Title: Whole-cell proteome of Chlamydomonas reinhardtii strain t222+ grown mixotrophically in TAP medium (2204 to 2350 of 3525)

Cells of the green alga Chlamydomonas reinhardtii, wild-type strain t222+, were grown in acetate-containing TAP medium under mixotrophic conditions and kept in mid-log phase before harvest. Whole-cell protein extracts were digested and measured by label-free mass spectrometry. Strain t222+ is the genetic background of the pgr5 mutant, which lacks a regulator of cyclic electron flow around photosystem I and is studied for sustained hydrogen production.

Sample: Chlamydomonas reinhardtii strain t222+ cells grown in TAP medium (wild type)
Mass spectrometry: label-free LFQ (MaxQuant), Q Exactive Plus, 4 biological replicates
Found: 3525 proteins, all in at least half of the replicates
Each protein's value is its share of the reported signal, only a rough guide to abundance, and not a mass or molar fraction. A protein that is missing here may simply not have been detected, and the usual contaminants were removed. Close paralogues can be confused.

HDA9 (Histone deacetylase___(1 of 3) PTHR10625//PTHR10625:SF102 - HISTONE DEACETYLASE // HISTONE DEACETYLASE 10) [19 ppm]
CHLRE_03g194800v5 ((1 of 1) K14399 - polyribonucleotide 5-hydroxyl-kinase (CLP1, HERB)) [19 ppm]
CHLRE_17g721600v5 ((1 of 1) K12847 - U4/U6.U5 tri-snRNP-associated protein 2 (USP39, SAD1)) [19 ppm]
CHLRE_17g715900v5 (Similar to Dihydrofolate Reductase-Thymidylate___(1 of 1) 1.5.1.3//2.1.1.45 - Dihydrofolate reductase / Tetrahydrofolate dehydrogenase // Thymidylate synthase) [19 ppm]
OGD3 (Dihydrolipoamide succinyltransferase___(1 of 3) 2.3.1.61 - Dihydrolipoyllysine-residue succinyltransferase / Succinyl-CoA:dihydrolipoate S-succinyltransferase) [19 ppm]
EZY14 [19 ppm]
CYN22 (Cyclophilin___(1 of 1) K09567 - peptidyl-prolyl isomerase H (cyclophilin H) (PPIH, CYPH)) [19 ppm]
CHLRE_17g743847v5 ((1 of 2) PF00076//PF04564 - RNA recognition motif. (a.k.a. RRM, RBD, or RNP domain) (RRM_1) // U-box domain (U-box)) [19 ppm]
HSP22E (Heat shock protein 22E___(1 of 4) PTHR11527//PTHR11527:SF128 - SMALL HEAT-SHOCK PROTEIN HSP20 FAMILY // SUBFAMILY NOT NAMED) [19 ppm]
FLU (FLU protein, chloroplast precursor___(1 of 1) PTHR10098//PTHR10098:SF123 - RAPSYN-RELATED // SUBFAMILY NOT NAMED) [19 ppm]
CHLRE_11g467639v5 ((1 of 1) PTHR22684:SF0 - TRANSCRIPTION FACTOR 25) [19 ppm]
PCT1 [19 ppm]
CHLRE_12g500550v5 ((1 of 2) PTHR10579 - CALCIUM-ACTIVATED CHLORIDE CHANNEL REGULATOR) [19 ppm]
FAP48 (Ryanodine-inositol 1,4,5-triphosphate receptor Ca2+ channel___(1 of 1) K04958 - inositol 1,4,5-triphosphate receptor type 1 (ITPR1)) [19 ppm]
FAP56 (Flagellar Associated Protein 56) [19 ppm]
CHLRE_17g745097v5 (FAS1 domain-containing protein) [19 ppm]
EFG4 (Translation elongation factor Tu family protein___(1 of 1) K14416 - elongation factor 1 alpha-like protein (HBS1)) [19 ppm]
CHLRE_12g501100v5 (tRNA (uracil-5-)-methyltransferase___(1 of 1) 2.1.1.190 - 23S rRNA (uracil(1939)-C(5))-methyltransferase / RNA uridine methyltransferase A) [19 ppm]
CHLRE_16g684150v5 (//unknown protein//) [19 ppm]
HSP33 (Heat shock protein 33___(1 of 1) K04083 - molecular chaperone Hsp33 (hslO)) [19 ppm]
CHLRE_06g270750v5 ((1 of 3) PF07887 - Calmodulin binding protein-like (Calmodulin_bind)) [19 ppm]
CHLRE_16g669525v5 ((1 of 79) PF00005 - ABC transporter (ABC_tran)) [19 ppm]
FAP148 (Cation Channel Domain Flagellar Associated Protein 148___(1 of 1) PTHR22847//PTHR22847:SF493 - WD40 REPEAT PROTEIN // SUBFAMILY NOT NAMED) [19 ppm]
CHLRE_02g118750v5 (//unknown protein//) [18 ppm]
MSD3 (Mn superoxide dismutase___(1 of 1) PTHR11404:SF22 - 37S RIBOSOMAL PROTEIN S26, MITOCHONDRIAL) [18 ppm]
HSLV1 (ATP-dependent subunit of mitochondrial HslUV protease___(1 of 1) K01419 - ATP-dependent HslUV protease, peptidase subunit HslV) [18 ppm]
PDF1B (Peptide deformylase___(1 of 1) PTHR10458//PTHR10458:SF2 - PEPTIDE DEFORMYLASE // PEPTIDE DEFORMYLASE 1B, CHLOROPLASTIC/MITOCHONDRIAL) [18 ppm]
FAP297 (Flagellar central pair-associated protein 297___(1 of 3) PTHR12219 - NADH-UBIQUINONE OXIDOREDUCTASE) [18 ppm]
CHLRE_05g244800v5 (Protein with predicted nucleoside-diphosphate-sugar epimerase activity___(1 of 1) PTHR13194:SF19 - NAD(P)-BINDING ROSSMANN-FOLD SUPERFAMILY PROTEIN) [18 ppm]
CHLRE_17g718600v5 ((1 of 4) 3.1.1.23 - Acylglycerol lipase / Monoacylglycerol lipase) [18 ppm]
CHLRE_19g751247v5 ((1 of 1) K16742 - ADP-ribosylation factor-like protein 2-binding protein (ARL2BP, BART)) [18 ppm]
PPD1 (Pyruvate phosphate dikinase___(1 of 1) PTHR22931//PTHR22931:SF27 - PHOSPHOENOLPYRUVATE DIKINASE-RELATED // SUBFAMILY NOT NAMED) [18 ppm]
RPB5 (DNA-directed RNA polymerase II, 23 kDa polypeptide___(1 of 1) K03013 - DNA-directed RNA polymerases I, II, and III subunit RPABC1 (RPB5, POLR2E)) [18 ppm]
CHLRE_01g028600v5 (Short-chain dehydrogenase/reductase___(1 of 8) 1.1.1.1 - Alcohol dehydrogenase / Aldehyde reductase) [18 ppm]
NDA5 (Type-II NADH dehydrogenase___(1 of 1) K17872 - NADH:ubiquinone reductase (non-electrogenic) (ndh2)) [18 ppm]
CHLRE_03g161750v5 (lunapark domain protein involved in vesicle localization) [18 ppm]
ECT1 (CDP-Ethanolamine synthase___(1 of 1) 2.7.7.14 - Ethanolamine-phosphate cytidylyltransferase / Phosphorylethanolamine transferase) [18 ppm]
DEG6 (Deg protease___(1 of 2) PTHR22939:SF67 - PROTEASE DO-LIKE 9) [18 ppm]
CHLRE_08g378750v5 (//unknown protein//) [18 ppm]
SQE1 (Squalene epoxidase___(1 of 1) 1.14.13.132 - Squalene monooxygenase / Squalene epoxidase) [18 ppm]
CHLRE_02g088700v5 (//unknown protein//) [18 ppm]
CHLRE_11g467590v5 (//unknown protein//) [18 ppm]
CPL1 (Conserved in the Plant Lineage___(1 of 1) PF08642 - Histone deacetylation protein Rxt3 (Rxt3)) [18 ppm]
CHLRE_01g055000v5 ((1 of 1) 3.6.1.17 - Bis(5-nucleosyl)-tetraphosphatase (asymmetrical) / Dinucleosidetetraphosphatase (asymmetrical)) [18 ppm]
CHLRE_03g197000v5 ((1 of 1) K14847 - ribosome production factor 2 (RPF2)) [18 ppm]
CHLRE_11g482450v5 (//unknown protein//) [18 ppm]
CHLRE_14g613950v5 (ABC transporter___(1 of 2) 3.6.3.32 - Quaternary-amine-transporting ATPase) [18 ppm]
CWC22 (Cwc22 pre-mRNA splicing factor___(1 of 1) K13100 - pre-mRNA-splicing factor CWC22 (CWC22)) [18 ppm]
RSP10 (Radial spoke protein 10___(1 of 9) PTHR23084 - PHOSPHATIDYLINOSITOL-4-PHOSPHATE 5-KINASE RELATED) [18 ppm]
AGO2 (Argonaute-like protein___(1 of 3) PTHR22891 - EUKARYOTIC TRANSLATION INITIATION FACTOR 2C) [18 ppm]
CHLRE_16g653300v5 (bZIP transcription factor___(1 of 2) PTHR33694:SF1 - UDP-3-O-[3-HYDROXYMYRISTOYL] N-ACETYLGLUCOSAMINE DEACETYLASE) [18 ppm]
ASB1 (Anthranilate synthase, beta subunit___(1 of 1) K01658 - anthranilate synthase component II (trpG)) [18 ppm]
CHLRE_03g173600v5 ((1 of 2) KOG0001//KOG0005 - Ubiquitin and ubiquitin-like proteins // Ubiquitin-like protein) [18 ppm]
CHLRE_02g103100v5 (Short-chain dehydrogenase/reductase___(1 of 1) K11165 - dehydrogenase/reductase SDR family member 7 (DHRS7)) [18 ppm]
CHLRE_02g104350v5 (Thioredoxin domain-containing protein) [18 ppm]
CHLRE_08g367300v5 ((1 of 2) PF00439//PF17035 - Bromodomain (Bromodomain) // Bromodomain extra-terminal - transcription regulation (BET)) [18 ppm]
CHLRE_10g463370v5 (Uncharacterized protein) [18 ppm]
PRPS10 (Chloroplast Ribosomal Protein S1___(1 of 1) K02946 - small subunit ribosomal protein S10 (RP-S10, MRPS10, rpsJ)) [18 ppm]
VPS5A (Subunit of Retromer complex___(1 of 2) K17917 - sorting nexin-1/2 (SNX1_2)) [18 ppm]
ATX1 (copper chaperone___(1 of 1) K07213 - copper chaperone (ATOX1, ATX1, copZ)) [18 ppm]
CHLRE_09g398808v5 ((1 of 2) PF01465 - GRIP domain (GRIP)) [18 ppm]
CHLRE_14g612800v5 (//unknown protein//) [18 ppm]
CHLRE_03g162550v5 (Nucleoside phosphorylase domain-containing protein) [18 ppm]
CHLRE_08g382950v5 ((1 of 2) PF08592 - Domain of unknown function (DUF1772) (DUF1772)) [18 ppm]
YKT6 (Endosomal R-SNARE protein, Yky6-family (R.II)___(1 of 1) K08516 - synaptobrevin homolog YKT6 (YKT6)) [18 ppm]
CHLRE_16g649650v5 (Universal stress protein___(1 of 2) PTHR31964:SF26 - SUGAR UTILIZATION REGULATORY PROTEIN IMP2) [18 ppm]
DDB1 (UV-damaged DNA binding complex subunit 1 protein___(1 of 1) K10610 - DNA damage-binding protein 1 (DDB1)) [18 ppm]
SPP1B (Signal peptide peptidase___(1 of 1) PF00574//PF01343) [18 ppm]
CHLRE_10g445600v5 ((1 of 1) K14569 - ribosome biogenesis protein BMS1 (BMS1)) [18 ppm]
CLPB5 (ClpB chaperone, Hsp100 family___(1 of 3) K03695 - ATP-dependent Clp protease ATP-binding subunit ClpB (clpB)) [18 ppm]
CHLRE_06g278086v5 ((1 of 1) PTHR11803//PTHR11803:SF17 - TRANSLATION INITIATION INHIBITOR // SUBFAMILY NOT NAMED) [18 ppm]
CGL38 (Conserved in the Green Lineage) [18 ppm]
CHLRE_09g401145v5 ((1 of 2) 3.1.4.12 - Sphingomyelin phosphodiesterase / Neutral sphingomyelinase) [17 ppm]
ERJ1 (DnaJ-like protein, ER-targeted___(1 of 1) K09517 - DnaJ homolog subfamily B member 11 (DNAJB11)) [17 ppm]
CHLRE_08g358579v5 ((1 of 3) PTHR10984 - ENDOPLASMIC RETICULUM-GOLGI INTERMEDIATE COMPARTMENT PROTEIN) [17 ppm]
CLV2 (Voltage-gated chloride channel___(1 of 1) PTHR11689//PTHR11689:SF94 - CHLORIDE CHANNEL // SUBFAMILY NOT NAMED) [17 ppm]
LTO1 (Vitamin K epoxide reductase___(1 of 1) PTHR34573:SF1 - THIOL-DISULFIDE OXIDOREDUCTASE LTO1) [17 ppm]
FAP251 (Flagellar Associated Protein 251___(1 of 1) PTHR13720//PTHR13720:SF13 - WD-40 REPEAT PROTEIN // WD REPEAT-CONTAINING PROTEIN 66) [17 ppm]
CHLRE_13g582800v5 ((1 of 1) 6.3.2.11 - Carnosine synthase / Carnosine synthetase) [17 ppm]
CHLRE_07g344050v5 ((1 of 1) K14555 - U3 small nucleolar RNA-associated protein 13 (UTP13, TBL3)) [17 ppm]
MEN2 (Naphthoate synthase___(1 of 1) 4.1.3.36 - 1,4-dihydroxy-2-naphthoyl-CoA synthase / o-succinylbenzoyl-CoA 1,4-dihydroxy-2-naphthoate-lyase (cyclizing)) [17 ppm]
HEM2 (Ferrochelatase___(1 of 1) 4.99.1.1 - Ferrochelatase / Protoheme ferro-lyase) [17 ppm]
Cre33.g759047.t1.1 [17 ppm]
DAK1 (Dihydroxyacetone kinase___(1 of 1) 4.6.1.15 - FAD-AMP lyase (cyclizing) / FMN cyclase) [17 ppm]
CHLRE_12g557800v5 ((1 of 1) K06875 - programmed cell death protein 5 (PDCD5, TFAR19)) [17 ppm]
CHLRE_01g026650v5 ((1 of 1) PTHR23293//PTHR23293:SF5 - FAD SYNTHETASE-RELATED FMN ADENYLYLTRANSFERASE // PHOSPHOADENOSINE PHOSPHOSULFATE REDUCTASE) [17 ppm]
CHLRE_02g095105v5 (Uncharacterized protein) [17 ppm]
SMP6A (Small nuclear ribonucleoprotein, LSm6 (SmF-like)___(1 of 1) K12625 - U6 snRNA-associated Sm-like protein LSm6 (LSM6)) [17 ppm]
CHLRE_09g408464v5 ((1 of 1) PTHR12117 - HISTONE ACETYLTRANSFERASE COMPLEX) [17 ppm]
TIM50 (Mitochondrial inner membrane translocase___(1 of 1) PTHR12210:SF3 - MITOCHONDRIAL IMPORT INNER MEMBRANE TRANSLOCASE SUBUNIT TIM50) [17 ppm]
ISG6 (Hydroxyproline-rich cell wall protein___(1 of 5) PTHR16631:SF9 - GLUCAN 1,3-BETA-GLUCOSIDASE) [17 ppm]
VPS52 (Subunit of GARP complex___(1 of 1) PTHR14190:SF7 - VACUOLAR PROTEIN SORTING-ASSOCIATED PROTEIN 52 HOMOLOG) [17 ppm]
CHLRE_12g490650v5 (//unknown protein//) [17 ppm]
TRX17 (Thioredoxin___(1 of 2) KOG0907//KOG0910 - Thioredoxin // Thioredoxin-like protein) [17 ppm]
CHLRE_06g278165v5 ((1 of 37) 3.4.24.38 - Gametolysin / Lysin) [17 ppm]
SSA14 (Kynurenine 3-monooxygenase___(1 of 5) 1.14.13.9 - Kynurenine 3-monooxygenase / Kynurenine 3-hydroxylase) [17 ppm]
CHLRE_02g082600v5 (//unknown protein//) [17 ppm]
CHLRE_01g045902v5 ((1 of 1) PTHR23264//PTHR23264:SF29 - NUCLEOTIDE-BINDING PROTEIN NBP35 YEAST -RELATED // PROTEIN HIGH CHLOROPHYLL FLUORESCENCE 101) [17 ppm]
CHLRE_16g662200v5 (Putative adenylate cyclase___(1 of 1) 3.6.1.25//3.6.1.3 - Triphosphatase // Adenosinetriphosphatase / Triphosphatase) [17 ppm]
CHLRE_13g575750v5 ((1 of 1) 2.5.1.105 - 7,8-dihydropterin-6-yl-methyl-4-(beta-D-ribofuranosyl)aminobenzene 5-phosphate synthase / Dihydropteroate synthase) [17 ppm]
CHLRE_12g490850v5 (Importin N-terminal domain-containing protein) [17 ppm]
LYR2 (Complex 1 LYR protein domain-containing protein) [17 ppm]
FAP1 (Flagellar Associated Protein 1) [17 ppm]
CHLRE_12g514450v5 (Pre-mRNA splicing factor___(1 of 1) K12829 - splicing factor 3B subunit 2 (SF3B2, SAP145, CUS1)) [17 ppm]
PFH8 (Prolyl 4-hydroxylase 8___(1 of 7) PTHR10869//PTHR10869:SF71 - PROLYL 4-HYDROXYLASE ALPHA SUBUNIT // SUBFAMILY NOT NAMED) [17 ppm]
ZEP1 (Zeaxanthin epoxidase___(1 of 1) K09838 - zeaxanthin epoxidase (ZEP, ABA1)) [17 ppm]
CHLRE_50g761447v5 ((1 of 1) K03500 - 16S rRNA (cytosine967-C5)-methyltransferase) [17 ppm]
CHLRE_09g404650v5 ((1 of 1) PTHR15954:SF4 - VACUOLAR PROTEIN SORTING-ASSOCIATED PROTEIN 51 HOMOLOG) [17 ppm]
ADI1 (Arginine deiminase___(1 of 1) 3.5.3.6 - Arginine deiminase / Arginine dihydrolase) [17 ppm]
CHLRE_12g500400v5 (//unknown protein//) [17 ppm]
DDI1 (DNA-damage inducible protein 1 homolog___(1 of 1) K11885 - DNA damage-inducible protein 1 (DDI1)) [17 ppm]
PCC1 (putative copper chaperone___(1 of 5) 3.6.3.54 - Cu(+) exporting ATPase) [17 ppm]
CHLRE_06g306700v5 (//unknown protein//) [17 ppm]
CGL82 (Conserved, expressed protein with meprin and TRAF homology domain___(1 of 2) PTHR24007 - BRCA1-ASSOCIATED PROTEIN) [17 ppm]
CHLRE_02g095080v5 ((1 of 1) PTHR14165 - MAJOR VAULT PROTEIN) [17 ppm]
HEL13 (DEAD/DEAH box helicase___(1 of 1) K14776 - ATP-dependent RNA helicase DDX10/DBP4) [17 ppm]
CAM17 (Calmodulin-like protein___(1 of 1) PTHR10891//PTHR10891:SF599 - EF-HAND CALCIUM-BINDING DOMAIN CONTAINING PROTEIN // SUBFAMILY NOT NAMED) [17 ppm]
PCYA1 (Phycocyanobilin ferredoxin oxidoreductase-like protein___(1 of 1) 1.3.7.5 - Phycocyanobilin:ferredoxin oxidoreductase) [17 ppm]
CHLRE_08g378250v5 (S-adenosyl-L-methionine-dependent methyltransferase___(1 of 1) 2.1.1.85 - Protein-histidine N-methyltransferase / Protein methylase IV) [16 ppm]
HPT2 (Hexose/glycerol-3-phosphate transporter___(1 of 2) PTHR11662//PTHR11662:SF272 - SODIUM-DEPENDENT PHOSPHATE TRANSPORTERS // SUBFAMILY NOT NAMED) [16 ppm]
CHLRE_11g482600v5 (//unknown protein//) [16 ppm]
CHLRE_12g522300v5 ((1 of 1) KOG1909//KOG4308 - Ran GTPase-activating protein // LRR-containing protein) [16 ppm]
CHLRE_09g395650v5 ((1 of 2) PF13806 - Rieske-like [2Fe-2S] domain (Rieske_2)) [16 ppm]
CHLRE_06g283300v5 ((1 of 34) PTHR24198 - ANKYRIN REPEAT AND PROTEIN KINASE DOMAIN-CONTAINING PROTEIN) [16 ppm]
CHLRE_03g145647v5 (//unknown protein//) [16 ppm]
CHLRE_10g441000v5 ((1 of 1) K17498 - transcription factor SPN1 (SPN1, IWS1)) [16 ppm]
CGE2 (GrpE nucleotide release factor___(1 of 3) K03687 - molecular chaperone GrpE (GRPE)) [16 ppm]
Cre03.g156600.t1.2 ((1 of 1) PTHR13343//PTHR13343:SF14 - CREG1 PROTEIN // GENOMIC DNA, CHROMOSOME 3, P1 CLONE: MXL8) [16 ppm]
CHLRE_17g738200v5 ((1 of 2) PF05239 - PRC-barrel domain (PRC)) [16 ppm]
CHLRE_09g386550v5 ((1 of 1) K12492 - ADP-ribosylation factor GTPase-activating protein 1 (ARFGAP1)) [16 ppm]
CHLRE_07g351750v5 ((1 of 1) K14823 - rRNA-processing protein EBP2 (EBP2, EBNA1BP2)) [16 ppm]
CHLRE_10g454100v5 ((1 of 1) K14561 - U3 small nucleolar ribonucleoprotein protein IMP4 (IMP4)) [16 ppm]
CHLRE_17g739752v5 ((1 of 1) PTHR23076:SF71 - CELL DIVISION PROTEIN ISOLOG) [16 ppm]
FAP138 (Coiled-Coil Flagellar Associated Protein 138___(1 of 2) PTHR23241 - LATE EMBRYOGENESIS ABUNDANT PLANTS LEA-RELATED) [16 ppm]
CHLRE_10g431950v5 ((1 of 55) 2.7.12.1 - Dual-specificity kinase) [16 ppm]
CHLRE_02g144500v5 ((1 of 5) PTHR10288 - KH DOMAIN CONTAINING RNA BINDING PROTEIN) [16 ppm]
HXT1 (Hexose transporter___(1 of 1) PTHR23500//PTHR23500:SF118 - FAMILY NOT NAMED // PLASTIDIC GLUCOSE TRANSPORTER 4) [16 ppm]
CHLRE_12g484350v5 ((1 of 1) K07200 - 5-AMP-activated protein kinase, regulatory gamma subunit (PRKAG)) [16 ppm]
CHLRE_17g721650v5 (//unknown protein//) [16 ppm]
CHLRE_19g750597v5 (Conserved Serine/Threonine Protein Kinase___(1 of 6) PTHR24349:SF23 - MAP KINASE-ACTIVATED PROTEIN KINASE 5) [16 ppm]
CHLRE_16g673700v5 ((1 of 1) K14799 - pre-rRNA-processing protein TSR1 (TSR1)) [16 ppm]
CHLRE_03g155051v5 (Sphinganine-1-phosphate aldolase/lyase___(1 of 1) 4.1.2.27 - Sphinganine-1-phosphate aldolase / Sphingosine-1-phosphate lyase) [16 ppm]
TFC1 (Tubulin binding cofactor A___(1 of 1) K17292 - tubulin-specific chaperone A (TBCA)) [16 ppm]
CHLRE_02g101850v5 (N-acetyltransferase___(1 of 1) PTHR23091//PTHR23091:SF46 - N-TERMINAL ACETYLTRANSFERASE // N-ALPHA-ACETYLTRANSFERASE 50) [16 ppm]
PHC29 (Pherophorin-chlamydomonas homolog 29___(1 of 70) PF12499 - Pherophorin (DUF3707)) [16 ppm]
CHLRE_02g112600v5 ((1 of 3) PTHR13780//PTHR13780:SF49 - AMP-ACTIVATED PROTEIN KINASE, GAMMA REGULATORY SUBUNIT // SUBFAMILY NOT NAMED) [16 ppm]
NIFU2 [16 ppm]